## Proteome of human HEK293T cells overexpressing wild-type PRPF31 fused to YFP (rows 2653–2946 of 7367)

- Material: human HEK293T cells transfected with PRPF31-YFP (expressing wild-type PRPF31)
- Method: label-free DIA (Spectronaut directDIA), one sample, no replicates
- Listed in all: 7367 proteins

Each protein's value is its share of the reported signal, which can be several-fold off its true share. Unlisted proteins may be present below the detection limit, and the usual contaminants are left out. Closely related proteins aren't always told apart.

rank	gene name	description	abundance (ppm)
2653	SDHD	Succinate dehydrogenase [ubiquinone] cytochrome b small subunit, mitochondrial	36
2654	DCUN1D1	DCN1-like protein 1	36
2655	DCTN4	Dynactin subunit 4	36
2656	ARHGEF1	Rho guanine nucleotide exchange factor 1	36
2657	POGLUT3	Protein O-glucosyltransferase 3	36
2658	MRPS9	Small ribosomal subunit protein uS9m	36
2659	S100A11	Protein S100-A11	36
2660	CDK13	Cyclin-dependent kinase 13	36
2661	CLP1	Polyribonucleotide 5'-hydroxyl-kinase Clp1	36
2662	ITPK1	Inositol-tetrakisphosphate 1-kinase	36
2663	DCK	Deoxycytidine kinase	36
2664	GMPPA	Mannose-1-phosphate guanylyltransferase regulatory subunit alpha	36
2665	WDR11	WD repeat-containing protein 11	36
2666	LZIC	Protein LZIC	36
2667	GTF3C2	General transcription factor 3C polypeptide 2	36
2668	OCLN	Occludin	36
2669	ATP6V0A1	V-type proton ATPase 116 kDa subunit a 1	36
2670	MAVS	Mitochondrial antiviral-signaling protein	36
2671	MSH3	DNA mismatch repair protein Msh3	36
2672	PLCG1	1-phosphatidylinositol 4,5-bisphosphate phosphodiesterase gamma-1	36
2673	RIMOC1	RAB7A-interacting MON1-CCZ1 complex subunit 1	36
2674	OSTC	Oligosaccharyltransferase complex subunit OSTC	36
2675	SMARCAD1	SWI/SNF-related matrix-associated actin-dependent regulator of chromatin subfamily A containing DEAD/H box 1	36
2676	URB1	Nucleolar pre-ribosomal-associated protein 1	36
2677	WIZ	Protein Wiz	36
2678	YIPF6	Protein YIPF6	36
2679	VAMP8	Vesicle-associated membrane protein 8	36
2680	YRDC	Threonylcarbamoyl-AMP synthase	36
2681	EXOC5	Exocyst complex component 5	36
2682	IST1	IST1 homolog	36
2683	OTULIN	Ubiquitin thioesterase otulin	36
2684	LLGL1	Lethal(2) giant larvae protein homolog 1	36
2685	SPAG7	Sperm-associated antigen 7	36
2686	PMM2	Phosphomannomutase 2	36
2687	MAK16	Protein MAK16 homolog	36
2688	NAGK	N-acetyl-D-glucosamine kinase	35
2689	HEBP1	Heme-binding protein 1	35
2690	DHRS7B	Dehydrogenase/reductase SDR family member 7B	35
2691	LTN1	E3 ubiquitin-protein ligase listerin	35
2692	CHD1	Chromodomain-helicase-DNA-binding protein 1	35
2693	SMARCD2	SWI/SNF-related matrix-associated actin-dependent regulator of chromatin subfamily D member 2	35
2694	GAA	Lysosomal alpha-glucosidase	35
2695	POP4	Ribonuclease P protein subunit p29	35
2696	DBR1	Lariat debranching enzyme	35
2697	NCAM1	Neural cell adhesion molecule 1	35
2698	NBN	Nibrin	35
2699	MRPS15	Small ribosomal subunit protein uS15m	35
2700	NOL9	Polynucleotide 5'-hydroxyl-kinase NOL9	35
2701	SLTM	SAFB-like transcription modulator	35
2702	LAMTOR2	Ragulator complex protein LAMTOR2	35
2703	MRPS33	Small ribosomal subunit protein mS33	35
2704	DCTN5	Dynactin subunit 5	35
2705	SEC61A2	Protein transport protein Sec61 subunit alpha isoform 2	35
2706	POLR2K	DNA-directed RNA polymerases I, II, and III subunit RPABC4	35
2707	DHRS4	Dehydrogenase/reductase SDR family member 4	35
2708	DDX55	ATP-dependent RNA helicase DDX55	35
2709	VPS45	Vacuolar protein sorting-associated protein 45	35
2710	CPSF4	Cleavage and polyadenylation specificity factor subunit 4	35
2711	EED	Polycomb protein EED	35
2712	PPP1R10	Serine/threonine-protein phosphatase 1 regulatory subunit 10	35
2713	WAPL	Wings apart-like protein homolog	35
2714	GNL1	Guanine nucleotide-binding protein-like 1	35
2715	TAMM41	Phosphatidate cytidylyltransferase, mitochondrial	35
2716	MIPEP	Mitochondrial intermediate peptidase	35
2717	HINT2	Adenosine 5'-monophosphoramidase HINT2	35
2718	FIP1L1	Pre-mRNA 3'-end-processing factor FIP1	35
2719	EXOSC1	Exosome complex component CSL4	35
2720	NUCB1	Nucleobindin-1	35
2721	CD151	CD151 antigen	35
2722	TTC38	Tetratricopeptide repeat protein 38	35
2723	MACF1	Microtubule-actin cross-linking factor 1, isoforms 1/2/3/4/5	35
2724	ARID1A	AT-rich interactive domain-containing protein 1A	35
2725	RSL24D1	Probable ribosome biogenesis protein RLP24	35
2726	NMD3	60S ribosomal export protein NMD3	35
2727	SNRNP27	U4/U6.U5 small nuclear ribonucleoprotein 27 kDa protein	34
2728	CGGBP1	CGG triplet repeat-binding protein 1	34
2729	NUDCD2	NudC domain-containing protein 2	34
2730	NIT2	Omega-amidase NIT2	34
2731	PML	Protein PML	34
2732	CDKN2AIP	CDKN2A-interacting protein	34
2733	DCAF7	DDB1- and CUL4-associated factor 7	34
2734	PARN	Poly(A)-specific ribonuclease PARN	34
2735	SUGP2	SURP and G-patch domain-containing protein 2	34
2736	SNX9	Sorting nexin-9	34
2737	GSK3B	Glycogen synthase kinase-3 beta	34
2738	SCPEP1	Retinoid-inducible serine carboxypeptidase	34
2739	NDUFA7	NADH dehydrogenase [ubiquinone] 1 alpha subcomplex subunit 7	34
2740	SDHC	Succinate dehydrogenase cytochrome b560 subunit, mitochondrial	34
2741	CDK5RAP3	CDK5 regulatory subunit-associated protein 3	34
2742	RMDN3	Regulator of microtubule dynamics protein 3	34
2743	MAP2K7	Dual specificity mitogen-activated protein kinase kinase 7	34
2744	CTDP1	RNA polymerase II subunit A C-terminal domain phosphatase	34
2745	F11R	Junctional adhesion molecule A	34
2746	CCDC22	Coiled-coil domain-containing protein 22	34
2747	PPCS	Phosphopantothenate--cysteine ligase	34
2748	USP8	Ubiquitin carboxyl-terminal hydrolase 8	34
2749	GLG1	Golgi apparatus protein 1	34
2750	OSBPL8	Oxysterol-binding protein-related protein 8	34
2751	HTRA2	Serine protease HTRA2, mitochondrial	34
2752	MED1	Mediator of RNA polymerase II transcription subunit 1	34
2753	RNGTT	mRNA-capping enzyme	34
2754	IAH1	Isoamyl acetate-hydrolyzing esterase 1 homolog	34
2755	RAB9A	Ras-related protein Rab-9A	34
2756	FLAD1	FAD synthase	34
2757	ARHGEF7	Rho guanine nucleotide exchange factor 7	34
2758	PTK7	Inactive tyrosine-protein kinase 7	34
2759	PARD6B	Partitioning defective 6 homolog beta	34
2760	METTL1	tRNA (guanine-N(7)-)-methyltransferase	34
2761	PAK1IP1	p21-activated protein kinase-interacting protein 1	34
2762	QNG1	Queuosine 5'-phosphate N-glycosylase/hydrolase	34
2763	MRPS11	Small ribosomal subunit protein uS11m	34
2764	NFYA	Nuclear transcription factor Y subunit alpha	34
2765	RABL3	Rab-like protein 3	34
2766	PURA	Transcriptional activator protein Pur-alpha	34
2767	RAB3GAP1	Rab3 GTPase-activating protein catalytic subunit	34
2768	CUTC	Copper homeostasis protein cutC homolog	34
2769	MIX23	Protein MIX23	34
2770	RBM19	Probable RNA-binding protein 19	33
2771	PPP4R1	Serine/threonine-protein phosphatase 4 regulatory subunit 1	33
2772	NDUFB8	NADH dehydrogenase [ubiquinone] 1 beta subcomplex subunit 8, mitochondrial	33
2773	SENP3	Sentrin-specific protease 3	33
2774	MORF4L1	Mortality factor 4-like protein 1	33
2775	TRIR	Telomerase RNA component interacting RNase	33
2776	RAF1	RAF proto-oncogene serine/threonine-protein kinase	33
2777	TPM1	Tropomyosin alpha-1 chain	33
2778	USP48	Ubiquitin carboxyl-terminal hydrolase 48	33
2779	ATG4B	Cysteine protease ATG4B	33
2780	TRMT2A	tRNA (uracil-5-)-methyltransferase homolog A	33
2781	EFL1	Elongation factor-like GTPase 1	33
2782	SLC27A4	Long-chain fatty acid transport protein 4	33
2783	RPF1	Ribosome production factor 1	33
2784	MAP2K3	Dual specificity mitogen-activated protein kinase kinase 3	33
2785	BUB1B	Mitotic checkpoint serine/threonine-protein kinase BUB1 beta	33
2786	STRBP	Spermatid perinuclear RNA-binding protein	33
2787	LPCAT1	Lysophosphatidylcholine acyltransferase 1	33
2788	BPTF	Nucleosome-remodeling factor subunit BPTF	33
2789	KMT2B	Histone-lysine N-methyltransferase 2B	33
2790	FAHD2A	Oxaloacetate tautomerase FAHD2A, mitochondrial	33
2791	TP53BP1	TP53-binding protein 1	33
2792	GATB	Glutamyl-tRNA(Gln) amidotransferase subunit B, mitochondrial	33
2793	NRF1	Nuclear respiratory factor 1	33
2794	NFIA	Nuclear factor 1 A-type	33
2795	TRIP6	Thyroid receptor-interacting protein 6	33
2796	ZNHIT2	Zinc finger HIT domain-containing protein 2	33
2797	CASP7	Caspase-7	33
2798	SMARCB1	SWI/SNF-related matrix-associated actin-dependent regulator of chromatin subfamily B member 1	33
2799	HGH1	Protein HGH1 homolog	33
2800	TRIM33	E3 ubiquitin-protein ligase TRIM33	33
2801	TMUB1	Transmembrane and ubiquitin-like domain-containing protein 1	33
2802	FASTKD2	FAST kinase domain-containing protein 2, mitochondrial	33
2803	TOR1A	Torsin-1A	33
2804	LSG1	Large subunit GTPase 1 homolog	33
2805	GRPEL2	GrpE protein homolog 2, mitochondrial	33
2806	GSPT2	Eukaryotic peptide chain release factor GTP-binding subunit ERF3B	33
2807	AKAP1	A-kinase anchor protein 1, mitochondrial	33
2808	MGME1	Mitochondrial genome maintenance exonuclease 1	33
2809	GCA	Grancalcin	33
2810	PPIL3	Peptidyl-prolyl cis-trans isomerase-like 3	33
2811	ISOC2	Isochorismatase domain-containing protein 2	33
2812	TIMELESS	Protein timeless homolog	33
2813	NUDT12	NAD-capped RNA hydrolase NUDT12	33
2814	DIP2B	Disco-interacting protein 2 homolog B	33
2815	POLR1B	DNA-directed RNA polymerase I subunit RPA2	32
2816	LAMTOR3	Ragulator complex protein LAMTOR3	32
2817	CAV1	Caveolin-1	32
2818	TMEM230	Transmembrane protein 230	32
2819	CISD1	CDGSH iron-sulfur domain-containing protein 1	32
2820	HAX1	HCLS1-associated protein X-1	32
2821	MRPS10	Small ribosomal subunit protein uS10m	32
2822	C5orf22	UPF0489 protein C5orf22	32
2823	RAD18	E3 ubiquitin-protein ligase RAD18	32
2824	HPF1	Histone PARylation factor 1	32
2825	UNG	Uracil-DNA glycosylase	32
2826	OGFR	Opioid growth factor receptor	32
2827	H1-0	Histone H1.0	32
2828	EMC4	ER membrane protein complex subunit 4	32
2829	SUMF2	Inactive C-alpha-formylglycine-generating enzyme 2	32
2830	SPCS3	Signal peptidase complex subunit 3	32
2831	NIBAN2	Protein Niban 2	32
2832	ORC5	Origin recognition complex subunit 5	32
2833	PARD3	Partitioning defective 3 homolog	32
2834	SLC25A19	Mitochondrial thiamine pyrophosphate carrier	32
2835	BAIAP2L1	BAR/IMD domain-containing adapter protein 2-like 1	32
2836	RPP38	Ribonuclease P protein subunit p38	32
2837	DEGS1	Sphingolipid delta(4)-desaturase DES1	32
2838	CEP43	Centrosomal protein 43	32
2839	TPD52	Tumor protein D52	32
2840	SPR	Sepiapterin reductase	32
2841	NKAP	NF-kappa-B-activating protein	32
2842	MPG	DNA-3-methyladenine glycosylase	32
2843	DOCK7	Dedicator of cytokinesis protein 7	32
2844	RPIA	Ribose-5-phosphate isomerase	32
2845	ZMYM4	Zinc finger MYM-type protein 4	32
2846	DDX31	ATP-dependent DNA helicase DDX31	32
2847	ARPC1B	Actin-related protein 2/3 complex subunit 1B	32
2848	IRF2BPL	Probable E3 ubiquitin-protein ligase IRF2BPL	32
2849	CDC45	Cell division control protein 45 homolog	32
2850	ARAF	Serine/threonine-protein kinase A-Raf	32
2851	BUD23	18S rRNA (guanine-N(7))-methyltransferase	32
2852	LIPA	Lysosomal acid lipase/cholesteryl ester hydrolase	32
2853	POLE	DNA polymerase epsilon catalytic subunit A	32
2854	JUP	Junction plakoglobin	32
2855	ASH2L	Set1/Ash2 histone methyltransferase complex subunit ASH2	32
2856	TRAPPC4	Trafficking protein particle complex subunit 4	32
2857	ALCAM	CD166 antigen	31
2858	TRABD	TraB domain-containing protein	31
2859	POLA1	DNA polymerase alpha catalytic subunit	31
2860	AFDN	Afadin	31
2861	ALDH1A2	Retinal dehydrogenase 2	31
2862	RCOR1	REST corepressor 1	31
2863	IFT27	Intraflagellar transport protein 27 homolog	31
2864	UBA5	Ubiquitin-like modifier-activating enzyme 5	31
2865	GSTP1	Glutathione S-transferase P	31
2866	TMTC3	Protein O-mannosyl-transferase TMTC3	31
2867	ARIH2	E3 ubiquitin-protein ligase ARIH2	31
2868	MBNL1	Muscleblind-like protein 1	31
2869	FAM120A	Constitutive coactivator of PPAR-gamma-like protein 1	31
2870	CTPS2	CTP synthase 2	31
2871	NIPBL	Nipped-B-like protein	31
2872	METTL3	N(6)-adenosine-methyltransferase catalytic subunit METTL3	31
2873	COMMD4	COMM domain-containing protein 4	31
2874	ZPR1	Zinc finger protein ZPR1	31
2875	EXOC3	Exocyst complex component 3	31
2876	HIKESHI	Protein Hikeshi	31
2877	APIP	Methylthioribulose-1-phosphate dehydratase	31
2878	NUP58	Nucleoporin p58/p45	31
2879	NCBP3	Nuclear cap-binding protein subunit 3	31
2880	SDAD1	Protein SDA1 homolog	31
2881	NUDT16	U8 snoRNA-decapping enzyme	31
2882	RHOG	Rho-related GTP-binding protein RhoG	31
2883	GSN	Gelsolin	31
2884	FAM114A2	Protein FAM114A2	31
2885	PVR	Poliovirus receptor	31
2886	LYPLAL1	Lysophospholipase-like protein 1	31
2887	SHTN1	Shootin-1	31
2888	OCRL	Inositol polyphosphate 5-phosphatase OCRL	31
2889	SPOUT1	28S rRNA (uridine-N(3))-methyltransferase	31
2890	UBIAD1	UbiA prenyltransferase domain-containing protein 1	31
2891	CREB1	Cyclic AMP-responsive element-binding protein 1	31
2892	SEPTIN8	Septin-8	31
2893	DNASE2	Deoxyribonuclease-2-alpha	31
2894	MRFAP1	MORF4 family-associated protein 1	31
2895	SLC38A1	Sodium-coupled neutral amino acid symporter 1	31
2896	SBNO1	Protein strawberry notch homolog 1	31
2897	VPS36	Vacuolar protein-sorting-associated protein 36	31
2898	POLR3D	DNA-directed RNA polymerase III subunit RPC4	31
2899	PRRC2B	Protein PRRC2B	31
2900	BRAT1	Integrator complex assembly factor BRAT1	31
2901	ASPH	Aspartyl/asparaginyl beta-hydroxylase	31
2902	ORC4	Origin recognition complex subunit 4	31
2903	NFS1	Cysteine desulfurase	31
2904	TUBGCP3	Gamma-tubulin complex component 3	31
2905	TMEM126A	Transmembrane protein 126A	31
2906	SNX4	Sorting nexin-4	31
2907	VMP1	Vacuole membrane protein 1	31
2908	COG5	Conserved oligomeric Golgi complex subunit 5	31
2909	PRKAA1	5'-AMP-activated protein kinase catalytic subunit alpha-1	31
2910	ELOVL5	Very long chain fatty acid elongase 5	31
2911	UBQLN2	Ubiquilin-2	31
2912	GOLT1B	Vesicle transport protein GOT1B	30
2913	EXOC2	Exocyst complex component 2	30
2914	MRPL28	Large ribosomal subunit protein bL28m	30
2915	ARL2BP	ADP-ribosylation factor-like protein 2-binding protein	30
2916	CTCF	Transcriptional repressor CTCF	30
2917	RRAGA	Ras-related GTP-binding protein A	30
2918	VPS33A	Vacuolar protein sorting-associated protein 33A	30
2919	ERGIC1	Endoplasmic reticulum-Golgi intermediate compartment protein 1	30
2920	PTP4A2	Protein tyrosine phosphatase type IVA 2	30
2921	XRCC4	DNA repair protein XRCC4	30
2922	METTL16	RNA N(6)-adenosine-methyltransferase METTL16	30
2923	KIF21A	Kinesin-like protein KIF21A	30
2924	FXN	Frataxin, mitochondrial	30
2925	HAGH	Hydroxyacylglutathione hydrolase, mitochondrial	30
2926	INTS3	Integrator complex subunit 3	30
2927	NEMF	Ribosome quality control complex subunit NEMF	30
2928	AFG2A	ATPase family gene 2 protein homolog A	30
2929	UPF2	Regulator of nonsense transcripts 2	30
2930	POLRMT	DNA-directed RNA polymerase, mitochondrial	30
2931	PSME3IP1	PSME3-interacting protein	30
2932	SNCB	Beta-synuclein	30
2933	PPT2	Lysosomal thioesterase PPT2	30
2934	STXBP3	Syntaxin-binding protein 3	30
2935	STAM	Signal transducing adapter molecule 1	30
2936	PAWR	PRKC apoptosis WT1 regulator protein	30
2937	ARID2	AT-rich interactive domain-containing protein 2	30
2938	TIMM10	Mitochondrial import inner membrane translocase subunit Tim10	30
2939	SHOC2	Leucine-rich repeat protein SHOC-2	30
2940	EXOSC3	Exosome complex component RRP40	30
2941	NME4	Nucleoside diphosphate kinase, mitochondrial	30
2942	MRPS12	Small ribosomal subunit protein uS12m	30
2943	ORMDL2	ORM1-like protein 2	30
2944	SATB2	DNA-binding protein SATB2	30
2945	ENPP4	Bis(5'-adenosyl)-triphosphatase ENPP4	30
2946	MRPL55	Large ribosomal subunit protein mL55	30